Title: APZ42_016406 – Sulfotransferase 6B1, Daphnia magna

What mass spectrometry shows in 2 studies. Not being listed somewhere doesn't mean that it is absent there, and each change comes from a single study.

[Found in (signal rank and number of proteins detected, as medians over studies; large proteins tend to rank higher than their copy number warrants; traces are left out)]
- gut | rank 420 of 5000 (1 study)
- whole body | rank 750 of 4400 (1 study)
- whole organism | rank 980 of 2300 (1 study)